# N-Acetyl-beta-glucosaminylamine

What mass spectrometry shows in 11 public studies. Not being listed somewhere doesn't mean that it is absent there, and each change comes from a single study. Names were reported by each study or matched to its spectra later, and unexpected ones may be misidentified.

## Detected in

  feces (Homo sapiens) [2 studies]
  colon contents (Mus musculus) [2 studies]
  cecal contents (Mus musculus) [2 studies]
  cerebellum (Homo sapiens) [1 study]
  blood plasma (Homo sapiens) [1 study]
  feces (Mus musculus) [1 study]
  liver (Mus musculus) [1 study]
  cecum (Mus musculus with Escherichia coli) [1 study]
  cecum (Mus musculus) [1 study]
  stomach contents (Mus musculus) [1 study]
  proximal small intestine contents (Mus musculus) [1 study]
  mid small intestine contents (Mus musculus) [1 study]
  distal small intestine contents (Mus musculus) [1 study]
  liver (Rattus norvegicus) [1 study]
  feces (microbial community with Homo sapiens) [1 study]

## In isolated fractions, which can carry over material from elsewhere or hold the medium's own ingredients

  neural progenitor cells, culture medium (Homo sapiens) [1 study]

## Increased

  week 4 vs week 1 after diagnosis, in stool of people with primary Clostridioides difficile infection: 2.2x (n=36)